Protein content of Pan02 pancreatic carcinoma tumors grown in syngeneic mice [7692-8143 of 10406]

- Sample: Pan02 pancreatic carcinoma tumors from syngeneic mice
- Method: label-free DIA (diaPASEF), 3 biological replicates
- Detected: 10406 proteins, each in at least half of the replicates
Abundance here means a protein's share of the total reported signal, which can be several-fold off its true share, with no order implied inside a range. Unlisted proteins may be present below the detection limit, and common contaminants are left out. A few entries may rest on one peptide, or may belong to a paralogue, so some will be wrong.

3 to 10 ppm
- Abcc9
- Acot6
- Adamts2
- Adamtsl4
- Add2
- Adgrl3
- Ago3
- Alas1
- Aldh1a7
- Ambra1
- Ammecr1l
- Angptl6
- Ankrd1
- Ankrd13c
- Ankrd27
- Apbb1
- Aph1b
- Aptx
- Arg2
- Arhgap24
- Arnt
- Arrdc1
- Atf2
- Atg13
- Atg4a
- Atpsckmt
- Atrnl1
- Aurkaip1
- Aven
- Azi2
- Bach2
- Bad
- Bag4
- Bbs1
- Bend3
- Bfar
- Bicra
- Birc5
- Bloc1s6
- Bmp7
- Bola3
- Brwd1
- Bud13
- Bud23
- Cadm4
- Calhm6
- Capn3
- Casc3
- Ccdc137
- Ccdc61
- Ccdc85c
- Ccdc9b
- Ccn1
- Ccn4
- Ccnd3
- Ccnl2
- Ccr2
- Cd200r1
- Cd22
- Cd244
- Cd3e
- Cd86
- Cdc42ep4
- Cdk12
- Cdk5rap1
- Cenpp
- Cep85
- Cers4
- Ces2e
- Cfap410
- Cgas
- Chchd1
- Chi3l1
- Chn1
- Ciao2a
- Cib1
- Ckap2
- Cln3
- Cma1
- Cox4i2
- Cplx2
- Crlf1
- Crtc1
- Crybg3
- Csgalnact1
- Ctns
- Ctse
- Cuedc1
- Cyp2f2
- D2hgdh
- Dcaf15
- Dcbld2
- Ddx55
- Dennd1c
- Dennd3
- Desi1
- Dgkq
- Dhdds
- Dmbt1
- Dmxl2
- Dnah12
- Dnajb9
- Dnajc17
- Dnajc22
- Dnm3
- Dnmbp
- Dolk
- Dram1
- Dsn1
- Dstyk
- Dus2
- Dusp6
- Dynlt1
- Echdc3
- Elapor2
- Emsy
- Endov
- Epb41l5
- Epc1
- Erg
- Ess2
- Evi5
- Fam118b
- Fam168a
- Fam174a
- Fam185a
- Fam222b
- Fbxl2
- Fbxo33
- Fchsd1
- Fem1aa
- Fnip1
- Foxj2
- Foxj3
- Foxo1
- Fyb1
- G6pc3
- Gas1
- Ggnbp2
- Gls2
- Gng7
- Gpatch1
- Gpr183
- Gsap
- Gtf2h5
- Gtpbp2
- Gtpbp6
- Gulp1
- H2-L
- H2bc21
- Herpud1
- Herpud2
- Hgfac
- Hhat
- Hmgn5
- Hunk
- Icmt
- Id3
- Ifnar1
- Ift70b
- Il17rd
- Il36g
- Il6ra
- Ing1
- Inpp4b
- Ints6l
- Irag2
- Irak1
- Irak3
- Itgb7
- Itm2a
- Itpripl2
- Jade3
- Jmjd7
- Jph1
- Kansl2
- Kcnab1
- Kdm3a
- Kdm5b
- Kif16b
- Kif21b
- Kif7
- Klf13
- Klhdc2
- Klhl18
- Klhl26
- Klhl7
- Kmt2a
- Kmt2b
- Knstrn
- Lats1
- Lbh
- Lck
- Leprotl1
- Lgals7
- Lin54
- Lipt2
- Lpar6
- Lrig2
- Lrrc1
- Lrrn4cl
- Lsm1
- Lsm11
- Lst1
- Lurap1l
- Mad2l2
- Maf1
- Maff
- Magi1
- Magi3
- Mapda
- Mapk11
- Marchf6
- Maz
- Mcrs1
- Med31
- Mef2d
- Mettl15
- Mettl2
- Mettl25b
- Mfsd6
- Micu3
- Minar1
- Mllt3
- Mmd
- Mmp25
- Mms22l
- Mnt
- Mpp7
- Mr1
- Msh3
- Msln
- Mtfr1
- Mthfd2l
- Mthfsd
- Mto1
- Mtus1
- Mxi1
- Myct1
- Nadsyn1
- Naf1
- Ncoa3
- Ncoa6
- Ndc80
- Ndfip2
- Nebl
- Net1
- Nfia
- Nfkbie
- Ngef
- Nhsl1
- Nipa1
- Nipa2
- Nkap
- Nlk
- Nlrp3
- Nod1
- Nol12
- Nol3
- Nthl1
- Nuf2
- Oas3
- Olr1
- Ophn1
- Orc6
- P01636, Ig kappa chain V-V region MOPC 149
- Pam
- Pan3
- Pask
- Pcnx3
- Pde8a
- Pear1
- Peg3
- Pex11a
- Pex12
- Phf20l1
- Phf23
- Pigm
- Pipox
- Plac9
- Plekhm1
- Plet1
- Plpp5
- Pnisr
- Pomk
- Pop5
- Pot1
- Ppp1r11
- Ppp2r3c
- Prmt6
- Proser1
- Prx
- Psd3
- Ptov1
- Ptpro
- Q8R3Y5, Uncharacterized protein C19orf47 homolog
- Q91WD4, UPF0415 protein C7orf25 homolog
- Q91WE4, UPF0729 protein C18orf32 homolog
- Q9D9H8, Mitochondrial protein C2orf69 homolog
- Rabl2
- Racgap1
- Rad54l
- Ralgapa2
- Rap1gap
- Rarres2
- Retsat
- Rex1bd
- Rgs22
- Rhbdd2
- Rnf135
- Rnf216
- Rogdi
- Ror2
- Rps19bp1
- Rreb1
- Rrn3
- Rtf2
- Saa2
- Samsn1
- Sat2
- Scarf1
- Scarf2
- Scmh1
- Scrn1
- Sdhaf2
- Secisbp2l
- Sema3f
- Sema4d
- Serpinb2
- Sesn3
- Setd6
- Sh3pxd2a
- Sh3rf1
- Shpk
- Sipa1l3
- Sirt3
- Sirt7
- Slbp
- Slc14a1
- Slc17a5
- Slc20a1
- Slc25a15
- Slc25a25
- Slc25a29
- Slc25a32
- Slc25a34
- Slc25a35
- Slc25a44
- Slc26a2
- Slc27a6
- Slc35d1
- Slc35d2
- Slc38a9
- Slc4a10
- Slc5a3
- Slc5a7
- Slc7a2
- Slit3
- Slx1b
- Smap
- Smim29
- Smn1
- Snrnp25
- Sntb1
- Snx20
- Sox13
- Sp4
- Sparcl1
- Spats2l
- Spice1
- Spidr
- Spire1
- Spty2d1
- Srgap3
- Srpx
- St3gal5
- St7
- Stab2
- Stap1
- Stfa2
- Stk17b
- Stx11
- Tada1
- Taf8
- Tbp
- Tfb2m
- Tfdp1
- Them4
- Tlr1
- Tmc6
- Tmcc1
- Tmem100
- Tmem132a
- Tmem175
- Tmem185b
- Tmem186
- Tmem208
- TMEM229B
- Tnfrsf12a
- Tnfrsf14
- Tnrc6a
- Tns4
- Togaram1
- Tom1l1
- Tonsl
- Tpgs1
- Tpk1
- Tpx2
- Traf3ip1
- Trappc6a
- Trdn
- Trim34a
- Trim35
- Trim7
- Trmt10a
- Trpm4
- Trpv4
- Tsc22d3
- Ttf1
- Ttl
- Tubgcp5
- Twnk
- Twsg1
- Txlng
- Tysnd1
- Ugcg
- Uimc1
- Uqcc5
- Usp28
- Vps13b
- Vps54
- Wdr24
- Wdr76
- Wrn
- Xirp1
- Xylb
- Yap1
- Zbtb1
- Zbtb7a
- Zc3h12c
- Zc3hav1l
- Zcchc7
- Zdhhc14
- Zfand3
- Zfp809
- Zfyve19
- Zgpat
- Znf319
- Znf503
- Znf768
- Znf787
- Zrsr2